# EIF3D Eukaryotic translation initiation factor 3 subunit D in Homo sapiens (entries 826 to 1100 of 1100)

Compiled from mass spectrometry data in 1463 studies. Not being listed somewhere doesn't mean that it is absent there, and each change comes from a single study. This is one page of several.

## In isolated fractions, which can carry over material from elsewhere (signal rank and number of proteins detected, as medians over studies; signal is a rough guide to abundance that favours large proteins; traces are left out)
- fibroblasts, organelles (Homo sapiens with Murine respirovirus): no. 220 of 6700 (1 study)
- fibroblasts, organelles: no. 220 of 6700 (1 study)
- rhabdomyosarcoma cells, membranes: no. 190 of 4500 (1 study)
- HEK293F cells, sucrose cushion pellet: no. 150 of 2000 (1 study)
- brain white matter, myelin: no. 240 of 4600 (1 study)
- MIHA cells, extracellular vesicles: no. 200 of 1800 (1 study)
- fibroblasts, cytosol (Homo sapiens with Murine respirovirus): no. 380 of 5900 (1 study)
- fibroblasts, cytosol: no. 400 of 6100 (1 study)
- H1299 cells, nuclear inclusions: no. 310 of 3300 (1 study)
- HEK293 cells, cytosol: no. 320 of 3500 (1 study)
- HCT116 cells, cytoplasm: no. 300 of 3000 (2 studies, 220 to 390)
- Expi293F cells, extracellular vesicles: no. 300 of 2900 (1 study)
- MHCC97L cells, extracellular vesicles: no. 220 of 1500 (1 study)
- HEK293 cells, polysome fractions 9-10: no. 310 of 2900 (1 study)
- cerebrospinal fluid, extracellular vesicles: no. 130 of 470 (1 study)
- vascular smooth muscle cells, extracellular vesicles: no. 370 of 3900 (1 study)
- C-33 A cells, cytoplasm: no. 280 of 2300 (1 study)
- HL-60 cells, nucleus: no. 230 of 1300 (1 study)
- K562 cells, lysosomal insoluble fraction: no. 380 of 3600 (1 study)
- engineered vascular tissue, ECM-enriched extract (guanidine): no. 610 of 7800 (1 study)
- kidney organoids, cellular fraction: no. 440 of 4100 (1 study)
- MHCCLM3 cells, extracellular vesicles: no. 260 of 1500 (1 study)
- HEK293F cells, cytoplasm: no. 520 of 5700 (1 study)
- MDA-MB-231 cells, culture medium: no. 370 of 2700 (1 study)
- HEK293F cells, cytosol: no. 390 of 2900 (1 study)
- virions (Zaire ebolavirus with Homo sapiens): no. 420 of 3300 (1 study)
- naive pluripotent stem cells, chromatin: no. 560 of 5600 (1 study)
- BLaER1 cells, chromatin: no. 520 of 4800 (1 study)
- HUVEC, culture medium: no. 420 of 3100 (1 study)
- U2OS cells, microtubule-enriched residue: no. 400 of 2800 (1 study)
- MDA-MB-231 cells, sheddome supernatant: no. 340 of 2100 (1 study)
- HEK293 cells, polysome fractions 11-20: no. 380 of 2300 (1 study)
- Huh7 cells, polysomes: no. 250 of 990 (1 study)
- foreskin fibroblasts, cytoplasm: no. 610 of 5900 (1 study)
- fibroblasts, nucleus: no. 650 of 6600 (1 study)
- T128 cells, cell surface: no. 420 of 2800 (1 study)
- HL-60 cells, SMA-resistant membranes: no. 300 of 1400 (1 study)
- MDA-MB-231 cells, cytosol: no. 530 of 4200 (1 study)
- Jurkat cells, nucleus: no. 370 of 1900 (1 study)
- MT-2 cells, culture medium (Homo sapiens with human T-lymphotropic virus 1): no. 240 of 830 (1 study)
- fibroblasts, nucleus (Homo sapiens with Murine respirovirus): no. 690 of 6600 (1 study)
- LNCaP cells, extracellular vesicles: no. 530 of 3800 (1 study)
- K562 cells, lysosomes: no. 530 of 3700 (1 study)
- OE21 cells, culture medium: no. 300 of 1200 (1 study)
- HEK293 cells, nucleoplasm: no. 540 of 3700 (2 studies, 440 to 640)
- HEK293T cells, microsomes: no. 700 of 6400 (1 study)
- AC16 cells, extracellular vesicles: no. 400 of 2000 (1 study)
- iPSC-derived astrocytes, extracellular vesicles (Homo sapiens with JC polyomavirus): no. 530 of 3600 (1 study)
- Huh7 cells, polysomes (Homo sapiens with Zika virus): no. 280 of 960 (1 study)
- MM.1S cells, cell surface: no. 480 of 2900 (1 study)
- myoblasts, membranes: no. 490 of 3000 (1 study)
- HNSCC cell lines, culture medium: no. 490 of 3000 (1 study)
- HEK293 cells, soluble fraction: no. 590 of 4300 (1 study)
- Jurkat cells, extracellular vesicles: no. 510 of 3100 (2 studies, 430 to 590)
- NCI-H358 cells in decellularized lung scaffold, extracellular matrix extract (Homo sapiens with Rattus norvegicus): no. 510 of 3000 (1 study)
- Huh7 cells, cytoplasm: no. 740 of 5700 (1 study)
- primary NK cells, extracellular vesicles: no. 400 of 1700 (1 study)
- MDA-MB-231 cells, nucleus: no. 680 of 4600 (1 study)
- KU812 cells, RNA-binding proteome: no. 370 of 1400 (1 study)
- breast fibroblasts, extracellular vesicles: no. 340 of 1100 (1 study)
- HEK293T cells, extracellular vesicles: no. 490 of 2300 (4 studies, 460 to 620)
- kidney organoids, extracellular matrix: no. 610 of 3500 (1 study)
- HCT116 cells, culture medium: no. 510 of 2400 (2 studies)
- MDA-MB-231 cells, extracellular vesicles: no. 470 of 2000 (1 study)
- BEAS-2B cells, cytoplasm: no. 650 of 3800 (1 study)
- iPSC-derived astrocytes, extracellular vesicles: no. 640 of 3600 (1 study)
- MIA PaCa-2 cells, membranes: no. 510 of 2300 (1 study)
- BEAS-2B cells, nucleus: no. 650 of 3600 (1 study)
- ARH-77 cells, cell surface: no. 550 of 2500 (1 study)
- EBV B lymphoblastoid cells, cell surface: no. 580 of 2700 (1 study)
- engineered vascular tissue, soluble extract: no. 990 of 8100 (1 study)
- KG-1a cells, SMA-resistant membranes: no. 570 of 2700 (1 study)
- pancreatic ductal adenocarcinoma cells, secretome: no. 620 of 3100 (1 study)
- A549 cells, nucleus: no. 430 of 1500 (1 study)
- HCT116 cells, nucleus: no. 660 of 3500 (3 studies, 240 to 1100)
- MDA-MB-231 cells, membranes: no. 740 of 4300 (1 study)
- RPE1 cells, DNA-protein cross-links: no. 530 of 2200 (1 study)
- HEK293T cells, FUS droplets: no. 560 of 2400 (1 study)
- MCF-7 cells, extracellular vesicles: no. 560 of 2400 (2 studies, 540 to 590)
- NGP cells, plasma membrane: no. 860 of 5500 (1 study)
- RKO cells, culture medium: no. 550 of 2200 (1 study)
- HIPEC cells, extracellular vesicles (Homo sapiens with Human betaherpesvirus 5): no. 560 of 2300 (1 study)
- RPMI 8226 cells, cell surface: no. 700 of 3400 (1 study)
- pancreatic cancer cell lines, culture medium: no. 770 of 4100 (1 study)
- lung cancer cell lines, culture medium: no. 780 of 4100 (1 study)
- MRC-5 cells, membranes: no. 640 of 2800 (1 study)
- iPSC-derived cortical neurons, insoluble fraction: no. 690 of 3200 (1 study)
- MIA PaCa-2 cells, culture medium: no. 640 of 2600 (2 studies)
- L363 cells, cell surface: no. 700 of 3000 (1 study)
- LAPC-4 cells, extracellular vesicles: no. 970 of 5600 (1 study)
- RS4;11 cells, cell surface: no. 680 of 2600 (1 study)
- MOLM-14 cells, extracellular vesicles: no. 710 of 2800 (1 study)
- HIPEC cells, extracellular vesicles: no. 640 of 2200 (1 study)
- RPE1 cells, chromatin: no. 910 of 4600 (1 study)
- colorectal cancer cell lines, culture medium: no. 880 of 4100 (1 study)
- virions (Human betaherpesvirus 5 with Homo sapiens): no. 750 of 2800 (1 study)
- AMO-1 cells, cell surface: no. 790 of 3000 (2 studies, 610 to 960)
- liver, microsomes: no. 890 of 3800 (1 study)
- KM12L4a cells, culture medium: no. 770 of 2700 (1 study)
- cancer-associated fibroblasts, culture medium: no. 940 of 4100 (1 study)
- brain microvascular endothelial cells, extracellular vesicles: no. 790 of 2900 (1 study)
- BV-173 cells, cell surface: no. 740 of 2500 (1 study)
- PANC-1 cells, extracellular vesicles: no. 750 of 2500 (1 study)
- HCT116 cells, membranes: no. 920 of 3800 (1 study)
- K562 cells, NP-40-soluble fraction: no. 1100 of 5400 (1 study)
- cerebral cortex, microvessels: no. 1200 of 6100 (1 study)
- HEK293F cells, microsomes: no. 900 of 3500 (1 study)
- PANC-1 cells, culture medium: no. 820 of 2800 (1 study)
- IMR-90 cells, insoluble fraction: no. 1300 of 7300 (1 study)
- HEK293 cells, chromatin: no. 1100 of 4500 (1 study)
- foreskin fibroblasts, nucleus: no. 1100 of 4500 (1 study)
- U2OS cells, mitochondria-enriched membranes: no. 1000 of 3900 (1 study)
- HEK293 cells, Sarkosyl-soluble fraction: no. 970 of 3300 (1 study)
- NCCIT cells, membranes: no. 990 of 3400 (1 study)
- bronchial epithelial cells, mucus: no. 1100 of 4000 (1 study)
- 16HBE14o- cells, microvesicles: no. 1100 of 3800 (1 study)
- PC-3 cells, extracellular vesicles: no. 1100 of 3600 (1 study)
- LS1034 cells, culture medium: no. 1400 of 5700 (1 study)
- A549 cells, early endosomes (Homo sapiens with Influenza A virus): no. 1600 of 7400 (1 study)
- nasal epithelial cells, mucus: no. 1200 of 4000 (1 study)
- iPSC-derived cardiac fibroblast matrix, decellularized extracellular matrix: no. 1400 of 5700 (1 study)
- IMR-90 cells, soluble fraction: no. 1600 of 7100 (1 study)
- A549 cells, late endosomes (Homo sapiens with Influenza A virus): no. 1700 of 7200 (1 study)
- SW480 cells, culture medium: no. 1500 of 5100 (1 study)
- HBEC34-KT cells, culture medium: no. 1500 of 5000 (1 study)
- angular gyrus, sarkosyl-insoluble fraction: no. 2200 of 7500 (1 study)

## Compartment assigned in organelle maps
- dense cytosol: MRC-5 cells, fibroblasts

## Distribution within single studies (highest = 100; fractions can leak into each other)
- induced pluripotent stem cells 100, neural progenitor cells 57, cortical neurons 32
- SU.86.86 cells 100, COR-L24 cells 66, KYSE-270 cells 50, TT cells 47
- HuH-1 cells 100, HuH-6 cells 77, HLF cells 75, HLE cells 74, down to SNU-387 cells 45
- AsPC-1 cells 100, PANC-1 cells 91, SW1990 cells 85, HPAC cells 73, down to Panc 10.05 cells 45
- HuH-1 cells 100, Huh-6 cells 77, HLF cells 74, HLE cells 74, down to SNU-387 cells 44
- PANC-1 cells 100, PANC-1 and stellate cell co-culture 88, pancreatic stellate cells 17
- PANC-1 cells 100, PANC-1 and stellate cell co-culture 88, pancreatic stellate cells 31
- bone marrow reticulocytes 100, reticulocytes 24
- fractions of neural stem cells: cytosol 100, whole 86, nucleus 31
- fractions of HEK293T cells: whole 100, microsomes 95, REEP5-positive ER membrane vesicles 46
- fractions of MDA-MB-231 cells: small extracellular vesicles 100, large extracellular vesicles 80, blebbisomes 40, motile vesicles 31

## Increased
- primary B cells isolated from human peripheral blood and cultured; EBV infection (2 days) vs uninfected: 1.4x (n=3)
- primary B cells isolated from human peripheral blood and cultured; EBV infection (4 days) vs uninfected: 1.4x (n=3)
- human bone marrow reticulocytes vs human circulating reticulocytes isolated from peripheral blood; bone marrow (immature) reticulocytes vs circulating reticulocytes: 4x (n=4)
- crude chromatin fraction of human HEK293 cells; heat shock vs control: 1.7x (n=3)
- crude chromatin fraction of human HEK293 cells; heat shock followed by recovery vs control: 1.6x (n=3)
- immature hepatocytes (day 16 of differentiation) derived from human embryonic stem cells; HNF4A DNA-binding domain deletion vs wild type, at day 16: 1.6x (n=4)
- infrarenal abdominal aorta tissue from human adults; aneurysm tissue without thrombus vs control aorta: 2x (n=5)
- small extracellular vesicles from the supernatant of human iPSC-derived astrocytes; JC polyomavirus infection (day 21) vs mock infection: 1.6x (n=4)
- small extracellular vesicles from the supernatant of human iPSC-derived astrocytes; JC polyomavirus infection (day 28) vs mock infection: 1.6x (n=4)
- culture medium of human kidney PDGFRβ+ mesenchymal cells; TGF-β1 (96 h) vs untreated: 1.7x (n=3)
- human MDA-MB-435 cells; CPYPP (10 µM, 24 h) vs untreated: 1.6x (n=2)
- human induced pluripotent stem cell-derived retinal pigment epithelium monolayers; 48 h after enzymatic dissociation vs undissociated monolayer: 1.3x (n=3)
- formalin-fixed paraffin-embedded testis biopsies from men with azoospermia; hypospermatogenesis vs obstructive azoospermia with normal spermatogenesis: 1.7x (n=9)

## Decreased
- sorted CD14++CD16- classical blood monocytes of adults; ARDS vs healthy control: 2.6x (n=4)
- human cerebral organoids derived from stem cells; day 25 vs day 0 of differentiation: 1.4x (n=4)
- 10-week cortical organoids differentiated from human induced pluripotent stem cells vs human induced pluripotent stem cells (UCLiOO017-A-1 line); cortical organoids (IDMA medium) vs undifferentiated iPSCs: 2.3x (n=3)
- 10-week cortical organoids differentiated from human induced pluripotent stem cells vs human induced pluripotent stem cells (UCLiOO017-A-1 line); cortical organoids (BrainPhys medium) vs undifferentiated iPSCs: 2.8x (n=3)
- cultured human cells; STM METTL3 inhibitor vs DMSO: 1.3x (n=4)
- human neocortex-derived neuroepithelial stem cell cultures; 30 days of differentiation vs undifferentiated stem cells: 1.7x (n=3)
- human neocortex-derived neuroepithelial stem cell cultures; 60 days of differentiation vs undifferentiated stem cells: 1.5x (n=3)
- human neocortex-derived neuroepithelial stem cell cultures; 90 days of differentiation vs undifferentiated stem cells: 2.1x (n=3)
- human neocortex-derived neuroepithelial stem cell cultures; 120 days of differentiation vs undifferentiated stem cells: 1.7x (n=2)
- esophageal biopsies from humans; Barrett's esophagus vs normal esophagus: 3.3x (n=5)
- nuclear fraction of primary human foreskin fibroblasts; HSV-1 RF (3 h) vs mock: 1.7x (n=3)
- human NCI-H1299 lung adenocarcinoma cells; PFN1 overexpression vs empty vector: 2.2x (n=3)
- human induced pluripotent stem cells undergoing hepatogenic differentiation; day 12 of hepatogenic differentiation vs day 0 undifferentiated: 2x (n=4)
- human induced pluripotent stem cells undergoing hepatogenic differentiation; day 12 of HC3X differentiation vs day 0 undifferentiated: 2.4x (n=4)
- human induced pluripotent stem cells undergoing hepatogenic differentiation; day 20 of HC3X differentiation vs day 0 undifferentiated: 2.5x (n=4)
- human HMC3 microglial cells; Torin2 (24 h) vs DMSO: 1.8x (n=3)
- polysomes isolated from human Huh7 cells; poliovirus (3 h) vs mock: 4x (n=3)
- polysomes isolated from human Huh7 cells; poliovirus (4 h) vs mock: 4x (n=3)
- human imBMEP-A immortalized bone marrow erythroid progenitor cells; day 7 vs day 0 of differentiation: 1.7x (n=8)
- induced hepatocytes differentiated from human iPSCs in culture vs human induced pluripotent stem cells; induced hepatocytes vs iPSCs, both control: 1.9x (n=5)
- human hiPSC-derived Ngn2-induced neurons vs human hiPSCs; Ngn2-induced neurons (18 days) vs hiPSCs: 1.6x (n=2)
- human iPSC-derived NGN2-induced glutamatergic neurons; differentiation time point 10 vs time point 1: 2.4x (n=2)
- H9 human embryonic stem cells differentiating into induced neurons by NGN2 induction; day 4 vs day 0 of neuronal differentiation: 1.4x (n=2)
- H9 human embryonic stem cells differentiating into induced neurons by NGN2 induction; day 6 vs day 0 of neuronal differentiation: 1.6x (n=2)
- H9 human embryonic stem cells differentiating into induced neurons by NGN2 induction; day 8 vs day 0 of neuronal differentiation: 2x (n=2)
- H9 human embryonic stem cells differentiating into induced neurons by NGN2 induction; day 10 vs day 0 of neuronal differentiation: 1.5x (n=2)
- H9 human embryonic stem cells differentiating into induced neurons by NGN2 induction; day 12 vs day 0 of neuronal differentiation: 1.5x (n=2)
- human iPSC-derived NGN2-induced glial-free excitatory neurons (igNeurons) differentiated from iPSCs; 9 days of differentiation vs undifferentiated iPSCs: 2.5x (n=3)
- human iPSC-derived NGN2-induced glial-free excitatory neurons (igNeurons) differentiated from iPSCs; day 40 neurons vs undifferentiated iPSCs: 3.9x (n=3)
- human iPSC-derived cells carrying doxycycline-inducible NGN2, cultured feeder-free; day 7 of neuronal induction vs undifferentiated iPSCs: 1.7x (n=3)
- human iPSC-derived cells carrying doxycycline-inducible NGN2, cultured feeder-free; day 14 of neuronal induction vs undifferentiated iPSCs: 2.1x (n=3)
- human iPSC-derived cardiomyocytes; day 60 vs day 5 of maturation, wild type: 1.7x (n=3)
- human iPSC-derived cardiomyocytes; day 60 vs day 5 of maturation, cTnC D65A mutant: 2.2x (n=3)
- human KOLF2.1J iPSCs differentiated into neurons in culture; day 7 of neuronal differentiation vs undifferentiated iPSCs: 2x (n=5)
- human KOLF2.1J iPSCs differentiated into neurons in culture; day 10 of neuronal differentiation vs undifferentiated iPSCs: 2.4x (n=5)
- human KOLF2.1J iPSCs differentiated into neurons in culture; day 14 of neuronal differentiation vs undifferentiated iPSCs: 2.8x (n=5)
- human KOLF2.1J iPSCs differentiated into neurons in culture; day 21 of neuronal differentiation vs undifferentiated iPSCs: 3.3x (n=5)
- human KOLF2.1J iPSCs differentiated into neurons in culture; day 28 of neuronal differentiation vs undifferentiated iPSCs: 3.6x (n=5)
- human NGN3-inducible iPSC-derived neurons (NGN3m line) differentiated in culture; day 5 vs day 0 of doxycycline-induced NGN3 differentiation: 1.6x (n=3)
- human Ff-I01 iPSCs differentiated into hepatocyte-like cells in 2D culture; day 7 of differentiation vs day 0 iPSCs: 1.6x (n=3)
- human Ff-I01 iPSCs differentiated into hepatocyte-like cells in 2D culture; day 9 of differentiation vs day 0 iPSCs: 1.5x (n=3)
- human Ff-I01 iPSCs differentiated into hepatocyte-like cells in 2D culture; day 11 of differentiation vs day 0 iPSCs: 1.5x (n=3)
- human Ff-I01 iPSCs differentiated into hepatocyte-like cells in 2D culture; day 13 of differentiation vs day 0 iPSCs: 1.9x (n=3); this study has 2 more such comparisons
- human K562 cells with SNORD127 gene inactivated; PMA vs untreated, in SNORD127-inactivated cells: 1.7x (n=3)
- human K562 cells with SNORD91A gene inactivated; PMA vs untreated, in SNORD91A-inactivated cells: 1.5x (n=4)
- RNA-crosslinked protein interphase (OOPS) from human KU812 cells; RUNX1 depletion vs control: 1.5x (n=3)
- human LUHMES cells differentiated towards neurons in culture; day 15 of differentiation vs day 0, wild type: 2.1x (n=3)
- human MDA-MB-231 breast cancer cells; palbociclib (7 days) vs DMSO, in serum-containing medium: 1.4x (n=2)
- human PaTu-8902 pancreatic cancer cells; 5 uM brequinar (7 days) vs DMSO: 1.3x (n=3)
- human ReNcell neural stem cells differentiated into neurons; day 3 vs day 0 of neuronal induction, 2D culture: 1.3x (n=2)
- human ReNcell neural stem cells differentiated into neurons; day 8 vs day 0 of neuronal induction, 2D culture: 1.6x (n=2)
- human ReNcell neural stem cells differentiated into neurons; day 18 vs day 0 of neuronal induction, 2D culture: 1.7x (n=2)
- human ReNcell neural stem cells differentiated into neurons; day 18 vs day 0 of neuronal induction, 3D culture: 1.4x (n=2)
- DNA-cross-linked proteins purified (PxP) from human RPE1 cells; 6 h recovery vs no recovery after 1.75 mM formaldehyde, CSB knockout: 2.7x (n=3)
- human SH-SY5Y neuroblastoma cells; differentiated vs undifferentiated, wild type: 1.7x (n=3)
- patient-derived SU-DIPGXIII diffuse midline glioma cells; FB23-2 (8 µM, 24 h) vs DMSO: 1.5x (n=3)
- human SW620 colorectal cancer cells; oxaliplatin vs untreated, both with OGT knockdown: 1.9x (n=3)
- chromatin fraction of human U2OS cells; H2O2 (60 min) vs untreated: 1.8x (n=4)

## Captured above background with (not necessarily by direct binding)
- anti-HA pull-downs from human A549 cells expressing HA-tagged viral proteins; HA-SARS-CoV ORF9b pull-down vs control pull-down: 4.1x (n=4)
- anti-His pull-downs from human A549 lung carcinoma cells transfected with GFP-His-tagged constructs; NCAP-GFP-His pull-down vs GFP-His alone, both untreated: quantified only in NCAP, untreated (n=3)
- co-immunoprecipitations from human A549-ACE2 cells; anti-SND1 pull-down vs IgG, uninfected cells: 3x (n=2)
- co-immunoprecipitations from human A549-ACE2 cells; anti-SND1 pull-down vs IgG, SARS-CoV-2 infected cells: 2.9x (n=2)
- affinity purifications from human cells expressing SARS-CoV-2 Nsp1; Nsp1 pull-down vs control pull-down: 520x (n=3)
- streptavidin pull-downs from human cells expressing miniTurbo-OPTN-GFP; biotin labeling vs no biotin, both after bafilomycin A1 pretreatment: 4.7x (n=4)
- His-tag pull-downs from cultured human cells; His-VAPA pull-down vs His-GFP alone: 3.4x (n=4)
- streptavidin bead pull-downs from lysates of differentiated human KM571 muscle cells; LNA phosphorothioate SSO pull-down vs beads alone: 5.8x (n=3)
- streptavidin bead pull-downs from lysates of differentiated human KM571 muscle cells; 2'MOE phosphorothioate SSO pull-down vs beads alone: 3.6x (n=3)
- streptavidin bead pull-downs from lysates of differentiated human KM571 muscle cells; tcDNA phosphorothioate SSO pull-down vs beads alone: 7.9x (n=3)
- streptavidin bead pull-downs from lysates of differentiated human KM571 muscle cells; tcDNA TSB-C1 pull-down vs beads alone: 7.2x (n=3)
- streptavidin bead pull-downs from lysates of differentiated human KM571 muscle cells; tcDNA TSB-T3 pull-down vs beads alone: 10x (n=3)
- anti-FLAG pull-downs from human DU145 cells; SpCas9-Flag pull-down vs negative control pull-down: 3.3x (n=3)
- BioID proximity-labeling pull-downs from human Flp-In T-REx 293 cells; BirA-ADAR1 p110 vs BirA-GFP, both interferon alpha 2a treated: quantified only in p110 IFN (n=3)
- BioID proximity-labeling pull-downs from human Flp-In T-REx 293 cells; BirA-ADAR1 p110 vs BirA-GFP, both poly(I:C) treated: 2.2x (n=3)
- BioID proximity-labeling pull-downs from human Flp-In T-REx 293 cells; BirA-ADAR1 p110 EAA mutant vs BirA-GFP, untreated: quantified only in p110 EAA untreated (n=3)
- BioID proximity-labeling pull-downs from human Flp-In T-REx 293 cells; BirA-ADAR1 p110 EAA mutant vs BirA-GFP, both interferon alpha 2a treated: quantified only in p110 EAA IFN (n=3)
- immunoprecipitates from DSP-crosslinked human HCT116 cells; anti-Protrudin immunoprecipitation vs no-antibody control: 5x (n=3)
- StrepTactin pull-downs from human HEK293 Flp-In T-REx cells; wild-type FUBI-eS30-StHA pull-down vs HASt-GFP pull-down: 8.6x (n=3)
- immunoprecipitates from human HEK293 cells expressing mouse FAME; FAME immunoprecipitation vs negative control immunoprecipitation: 2.5x (n=6)
- GFP-Trap pull-downs from nuclear-enriched extracts of human HEK293 Flp-In T-REx cells; eGFP-FAN1 pull-down vs parental cells without GFP-FAN1: 4.2x (n=4)
- streptavidin pull-downs of biotinylated proteins from human HEK293 Flp-In cells expressing TurboID-RNF10 vs streptavidin pull-downs of biotinylated proteins from human HEK293 Flp-In cells expressing TurboID-eGFP; TurboID-RNF10 (24 h) pull-down vs TurboID-eGFP (6 h induction) pull-down: 2.4x (n=3)
- StrepII pull-downs from human HEK293T cells; StrepII-GIGYF2 pull-down vs mock transfection beads: 16x (n=3)
- StrepII pull-downs from human HEK293T cells; StrepII-GIGYF2 pull-down with RNase A vs mock transfection beads: 26x (n=3)
- StrepII pull-downs from human HEK293T cells; StrepII-GIGYF2 pull-down from spliceostatin A-treated cells vs mock transfection beads: 11x (n=3)
- anti-GFP pull-downs from human HEK293T cells expressing EGFP-RBM10 vs anti-GFP pull-downs from human HEK293T cells expressing EGFP; EGFP-RBM10 pull-down vs EGFP alone, both untreated: 3.3x (n=3)
- anti-HA pull-downs from human HEK293T AIFM1 knockout cells; AIFM1-HA pull-down vs mock: quantified only in AIFM1-HA (n=4)
- anti-HA pull-downs from human HEK293T cells transiently expressing HA-tagged proteins; HA-PRRC2B long pull-down vs HA-mCherry control: 62x (n=4)
- anti-HA pull-downs from human HEK293T cells transiently expressing HA-tagged proteins; HA-PRRC2B short pull-down vs HA-mCherry control: 27x (n=4)
- anti-FLAG pull-downs from human HEK293T cells expressing dCas9 and a CXCR4-targeting gRNA; MCP-BEL1-VP16x2 pull-down vs unfused MCP pull-down: 2.7x (n=4)
- anti-FLAG pull-downs from human HEK293T cells expressing dCas9 and a CXCR4-targeting gRNA; MCP-VP16x2-BEL1 pull-down vs unfused MCP pull-down: 2.6x (n=4)
- anti-FLAG pull-downs from human HEK293T cells expressing dCas9 and a CXCR4-targeting gRNA; MCP-E1A-HSF1-MLLx3 pull-down vs unfused MCP pull-down: 2.1x (n=4)
- native mononucleosome chromatin immunoprecipitates from human HEK293T cells; VPS72 antibody IP vs GFP antibody IP: 5.9x (n=2)
- GFP-Trap pull-downs from human hTERT-RPE1 cells stably expressing GFP-WDFY2 vs GFP-Trap pull-downs from human hTERT-RPE1 cells stably expressing GFP; GFP-WDFY2 pull-down vs GFP alone: quantified only in GFP-WDFY2 (n=3)
- streptavidin pull-downs from patient-derived glioblastoma culture U3047MG; endocytosed biotinylated capture vs control capture, hypoxia: 3.7x (n=3)
- StrepTactin pull-downs from in vitro translation reactions in rabbit reticulocyte lysate; TwinStrep-CCT1 pull-down vs mock translation: quantified only in CCT1 bait (n=3)
- anti-TY-1 pull-downs from human RPE1 hTERT TP53-/- BRCA1-/- cells with dox-inducible BRCA1 constructs; BRCA1 lacking exon 11 pull-down vs empty vector pull-down: quantified only in BRCA1 delta11 (n=3)
- nucleic acid affinity pull-downs from lysates of human THP-1 cells; poly(I:C) vs poly(C): 2.5x (n=4)
- nucleic acid affinity pull-downs from lysates of human THP-1 cells; 5' cap0 dsRNA vs 5' hydroxyl dsRNA: 540x (n=4)
- anti-GFP pull-downs from human U2OS cells; GFP-TPX2 pull-down vs GFP alone: quantified only in GFP-TPX2 (n=3)

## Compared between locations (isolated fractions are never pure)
- Homo sapiens; primary adipocytes vs stromal vascular fraction: 1.6x lower (n=7)
- Homo sapiens CD4+ T cells; nucleus vs cytosol, resting cells: 3.5x lower (n=3)
- Homo sapiens CD4+ T cells; membrane/organelle fraction vs cytosol, resting cells: 3.1x lower (n=3)
- conditioned medium of human DiFi colorectal cancer cells; supermeres vs extracellular vesicle pellet, 2D culture: 3.1x lower (n=3)
- conditioned medium of human DiFi colorectal cancer cells; supermeres vs extracellular vesicle pellet, 3D culture: quantified only in EV pellet 3D (n=3)
- laser-capture microdissected formalin-fixed lung tissue from humans; fibroblastic foci vs IPF alveoli: 4.2x higher (n=12)
- Homo sapiens foreskin fibroblasts; nuclear vs cytoplasmic fraction, mock-infected: 1.7x lower (n=3)
- Homo sapiens HEK293F cells; nuclear fraction vs cytoplasmic fraction: 3.5x lower (n=4)
- Homo sapiens; liver sinusoidal endothelial cells vs hepatocytes: 2.2x higher (n=3)
- Homo sapiens; low-density vs normal-density neutrophils, both from G-CSF-treated donors: 3.4x higher (n=6)
- Homo sapiens; low-density vs normal-density neutrophils, both after surgery: 3.9x higher (n=4)
- Homo sapiens; MCF-7 vs HEK293 cells: 1.6x lower (n=3)
- extracellular vesicles from human MDA-MB-231 breast cancer cells; MoVes vs small EVs: 3x lower (n=3)
- human neural stem cells; nucleus vs whole cell input: 2.5x lower (n=4)
- human neural stem cells; nucleus vs cytosol: 3x lower (n=4)
- Homo sapiens; PC3 vs 22RV1 cells, both vehicle controls in full medium: 1.8x higher (n=2)
- Homo sapiens; SCC-25 cells vs HSC-6 cells: 1.9x higher (n=3)
- human SW480 colorectal cancer cells; small extracellular vesicles vs cell lysate: quantified only in SW480 lysate (n=3)
- Homo sapiens trophectoderm stem cells; extracellular vesicles vs whole cell lysate: 1.8x lower (n=6)

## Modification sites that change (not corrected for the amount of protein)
- K35 GlyGly(K) remnant of ubiquitin and ISG15 conjugation (O15371): lipid droplets isolated from oleic acid-treated, Mycobacterium tuberculosis-infected human THP-1 macrophages; ISG15 knockdown vs control: quantified only in Control (n=3)
- S161 phosphorylation (O15371): human 59M ovarian cancer cells; CT45 siRNA vs control siRNA, untreated: 1.8x lower (n=4)
- S161 phosphorylation (O15371): human 59M ovarian cancer cells; CT45 siRNA vs control siRNA, carboplatin: 2.3x lower (n=4)
- S161 phosphorylation (O15371): human Jurkat T cells; activation for 18 h vs unstimulated: 1.9x lower (n=3)
- S161 phosphorylation (O15371): human OVCAR5 ovarian cancer cells; cisplatin for 24 h vs untreated, V5-CT45 cells: 1.6x lower (n=4)
- S161 phosphorylation (O15371): human pluripotent stem cells differentiating into cerebral organoids; 8 days vs 0 min of differentiation: 1.3x higher (n=4)
- S161 phosphorylation (O15371): human SW837 colorectal cancer cells; MRTX1257 (72 h) vs DMSO: 1.4x lower (n=4)